Title: Kinesin heavy chain isoform 5C (Kif5c), Mus musculus [P28738]

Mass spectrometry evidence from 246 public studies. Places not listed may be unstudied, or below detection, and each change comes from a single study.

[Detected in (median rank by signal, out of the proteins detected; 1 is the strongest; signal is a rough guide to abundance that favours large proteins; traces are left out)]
- pelvis  no. 85 of 6100 (1 study)
- cortical neurons (Mus musculus with West Nile virus)  no. 94 of 4800 (1 study)
- cultured hippocampal neurons  no. 110 of 4400 (1 study)
- forearm bone  no. 240 of 6400 (1 study)
- calvaria  no. 270 of 4600 (1 study)
- primary neurons  no. 280 of 5000 (2 studies, 170 to 400)
- mixed forebrain culture  no. 240 of 3300 (1 study)
- cortical neurons  no. 340 of 4900 (9 studies, middle half 160 to 460)
- embryo head  no. 430 of 7400 (1 study)
- prefrontal cortex  no. 360 of 5100 (3 studies, 280 to 600)
- cortico-hippocampal neurons  no. 330 of 3800 (1 study)
- hippocampal neurons  no. 490 of 8000 (1 study)
- Purkinje cells  no. 310 of 2600 (1 study)
- midbrain  no. 440 of 5100 (1 study)
- cerebral cortex  no. 440 of 4500 (15 studies, middle half 340 to 560)
- neocortex  no. 480 of 5100 (1 study)
- embryonic cerebral cortex  no. 580 of 6200 (2 studies, 490 to 660)
- brain  no. 520 of 4400 (42 studies, middle half 290 to 890)
- thalamus  no. 560 of 5200 (2 studies, 160 to 970)
- hippocampus  no. 530 of 4200 (45 studies, middle half 390 to 810)
- dentate gyrus  no. 590 of 4700 (1 study)
- corpus callosum  no. 660 of 5100 (2 studies, 600 to 720)
- neuroblastoma tumor  no. 850 of 8200 (2 studies, 620 to 1100)
- hippocampal slice culture  no. 400 of 1800 (1 study)
- striatum  no. 670 of 4700 (11 studies, middle half 490 to 910)
- ventral tegmental area  no. 560 of 3200 (1 study)
- medial prefrontal cortex  no. 490 of 2400 (1 study)
- hypothalamus  no. 600 of 3600 (8 studies, middle half 520 to 710)
- cerebellum  no. 640 of 3600 (11 studies, middle half 540 to 710)
- cortex  no. 700 of 3400 (4 studies, 530 to 3600)
- spinal cord  no. 700 of 3300 (5 studies, 260 to 1500)
- cortical cultures  no. 660 of 2700 (2 studies, 210 to 1100)
- neural retina  no. 1000 of 6200 (2 studies)
- hippocampal CA pyramidal cell layer  no. 800 of 3800 (1 study)
- cortical projection neurons  no. 500 of 1400 (1 study)
- forebrain  no. 910 of 4700 (2 studies, 480 to 1300)
- motor cortex  no. 670 of 2100 (1 study)
- frontal cortex  no. 1100 of 5400 (2 studies, 810 to 1400)
- brainstem  no. 1100 of 5000 (2 studies, 730 to 1400)
- dorsal root ganglion  no. 1400 of 7900 (3 studies, 460 to 1700)
- cortical cultures (Mus musculus with Human alphaherpesvirus 1)  no. 1000 of 4100 (1 study)
- dentate gyrus granule cell layer  no. 970 of 3700 (1 study)
- inhibitory forebrain neurons  no. 980 of 3800 (1 study)
- NSC-34 cells  no. 1300 of 6300 (1 study)
- retina  no. 1100 of 4500 (12 studies, middle half 980 to 1400)
- nucleus accumbens  no. 700 of 1700 (4 studies, 500 to 960)
- lung tumor  no. 1200 of 4400 (1 study)
- lens  no. 1000 of 3100 (2 studies, 960 to 1100)
- sciatic nerve  no. 1500 of 5500 (6 studies, 520 to 2000)
- olfactory bulb  no. 1400 of 3600 (3 studies, 1100 to 1700)
- ventral mesencephalon  no. 960 of 1500 (1 study)
- medial forebrain bundle  no. 970 of 1500 (1 study)
- Neuro-2a cells  no. 1900 of 5200 (2 studies, 1500 to 2200)
- astrocytes  no. 2100 of 6800 (2 studies, 810 to 3500)
- caudate putamen  no. 1000 of 1500 (1 study)
- Th17 cells  no. 1500 of 3100 (1 study)
- MIN6 cells  no. 2000 of 5600 (2 studies, 1600 to 2400)
- circle of Willis  no. 1800 of 4000 (1 study)
- bone marrow  no. 1500 of 2600 (1 study)
- pancreatic islets  no. 2600 of 7000 (4 studies, 1200 to 4200)
- lens fiber cells  no. 1500 of 2300 (1 study)
- cortical astrocytes  no. 2600 of 6500 (1 study)
- spermatogonia  no. 2500 of 5900 (2 studies, 2100 to 3000)
- neural progenitor cells  no. 2200 of 4300 (2 studies, 770 to 3600)
- round spermatids  no. 3000 of 7000 (1 study)
- left ventricle  no. 2500 of 4800 (1 study)
- quadriceps muscle  no. 2000 of 3100 (1 study)
- testis  no. 3500 of 7800 (4 studies, 660 to 5700)
- N9 microglia  no. 3300 of 6300 (1 study)
- right ventricle  no. 2900 of 4900 (1 study)
- forebrain excitatory neurons  no. 2900 of 4700 (1 study)
- ovary  no. 3300 of 5900 (1 study)
- head  no. 3200 of 5800 (1 study)
- embryonic stem cells  no. 3900 of 7200 (1 study)
- embryo  no. 3500 of 5700 (1 study)
- spermatocytes  no. 4000 of 7000 (1 study)

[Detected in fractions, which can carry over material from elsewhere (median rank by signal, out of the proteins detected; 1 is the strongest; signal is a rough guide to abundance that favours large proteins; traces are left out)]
- cerebral cortex, synaptoneurosomes  no. 340 of 5500 (2 studies, 180 to 500)
- hippocampus, FACS-sorted mossy fiber synaptosomes  no. 240 of 2400 (1 study)
- brain, synaptoneurosomes  no. 380 of 4300 (1 study)
- cortical neuron neurites, neurites  no. 440 of 4500 (1 study)
- brain, mitochondria  no. 370 of 3100 (1 study)
- cortical neurons, axons  no. 230 of 1100 (1 study)
- brain, synaptosomes  no. 290 of 1800 (1 study)
- brain, membranes  no. 470 of 3900 (3 studies, 350 to 940)
- synaptosomes  no. 440 of 3000 (1 study)
- cerebellar neurons, axons  no. 270 of 1100 (1 study)
- brain, synaptic vesicles  no. 500 of 3100 (1 study)
- cerebellum, synaptic membranes  no. 530 of 3000 (1 study)
- cerebral cortex, synaptosomes  no. 790 of 6400 (2 studies, 510 to 1100)
- inferior colliculus, synaptosome-enriched P2 fraction  no. 720 of 4700 (1 study)
- hippocampus, synaptosomes  no. 750 of 4800 (5 studies, 430 to 1200)
- hippocampus, cytosol  no. 960 of 7800 (1 study)
- spinal cord, insoluble fraction  no. 720 of 3800 (1 study)
- cortical neuron soma, soma  no. 920 of 5800 (1 study)
- cortical neurons, membranes  no. 560 of 2100 (1 study)
- striatum, synaptosomes  no. 1100 of 7800 (1 study)
- frontal cortex, synaptosomes  no. 680 of 3000 (1 study)
- cerebral cortex, cytosol  no. 1200 of 8200 (1 study)
- striatum, synaptic membranes  no. 680 of 2400 (1 study)

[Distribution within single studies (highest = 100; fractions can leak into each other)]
- brain 100, liver 17, kidney 14
- brain 100, liver 21, kidney 16
- brain 100, stomach 5, large intestine 4
- dorsal root ganglion 100, dorsal spinal cord 94, sciatic nerve 92
- fractions of neural stem cells: cytosol 100, whole 59, nucleus 34

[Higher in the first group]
- B cells purified from lymph nodes of adult C57BL/6 mice | anti-CD40 + IL-4 (40 h) vs naive | quantified only in CD40 + IL-4 (n=3)
- C2C12 mouse myotubes | T-cadherin siRNA vs control siRNA | 1.6-fold (n=4)
- oocytes isolated from mouse ovaries | postnatal day 5 vs day 2 | 1.9-fold (n=6)
- retina of dark-reared C57BL/6J mice at about postnatal day 37 | rd10 retinal degeneration vs wild type, both dark-reared | 1.7-fold (n=4)

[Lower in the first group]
- mouse embryonic stem cell-derived gastruloids | 48 h vs 0 h | 2-fold (n=3)
- mouse embryonic stem cell-derived gastruloids | 96 h vs 0 h | 2-fold (n=3)
- mouse embryonic stem cell-derived gastruloids | 120 h vs 0 h | 2.3-fold (n=3)
- pancreatic islets of female mice | beta-cell Vps41 knockout vs floxed control | 1.6-fold (n=3)
- RAW264.7-Dox-Cas9 mouse macrophage cells with Cas9 induced by doxycycline | LPS vs untreated, in ROSA control knockout cells | 1.7-fold (n=3)
- sciatic nerve of 4-week-old male mice | spared nerve injury vs sham surgery, 14 days after | 1.6-fold (n=6)

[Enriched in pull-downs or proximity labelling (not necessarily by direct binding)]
- brain tissue of wild-type and R6/2 Huntington's disease model mice, co-immunoprecipitation | anti-RBM5 rabbit antibody pull-down vs no-antibody control, wild type | quantified only in WT RBM5 rabbit Ab (n=4)
- anti-14-3-3θ pull-downs from cortex of 3-month-old mice vs rabbit IgG control pull-downs from cortex of 3-month-old mice | anti-14-3-3θ pull-down vs rabbit IgG pull-down in Cre control mice | 6.6-fold (n=12)
- co-immunoprecipitates from cultured mouse hippocampal neurons (DIV 20) | alpha-adducin pull-down vs control IgG | quantified only in adducin bait (n=2)
- Cplx4 peptide affinity purifications from detergent extracts of adult mouse retina | wild-type Cplx4 peptide pull-down vs SNARE-binding-deficient mutant Cplx4 peptide pull-down | 2.3-fold (n=6, technical repeats)

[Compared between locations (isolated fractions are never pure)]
- Mus musculus | isolated brain endothelial cells vs full brain tissue | 340-fold lower (n=4)
- Mus musculus synaptic membranes | cerebellum vs hippocampus, males | 2.6-fold higher (n=4)
- Mus musculus | kidney vs brain | 7-fold lower (n=2)
- Mus musculus | kidney vs brain | 6.3-fold lower (n=2)
- Mus musculus | liver vs brain | 6-fold lower (n=2)
- Mus musculus | liver vs brain | 4.8-fold lower (n=2)
- mouse neural stem cells | nucleus vs whole cell input | 1.7-fold lower (n=4)
- mouse neural stem cells | nucleus vs cytosol | 3-fold lower (n=4)

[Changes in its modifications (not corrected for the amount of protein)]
- S918 phosphorylation (P28738): cultured hippocampal neurons from mouse embryos (DIV21) | high KCl (56 mM, 5 min) vs low KCl (5.6 mM, 5 min) | 2.5-fold higher (n=4)
- S934 phosphorylation (P28738): ULK1/ULK2 double knockout mouse embryonic fibroblasts | HBSS starvation (1 h) vs fed DMEM, in ULK1-re-expressing cells | 2.1-fold higher (n=5)
- S934 phosphorylation (P28738): ULK1/ULK2 double knockout mouse embryonic fibroblasts | human ULK1 re-expression vs vector control, both starved in HBSS | 2.3-fold higher (n=5)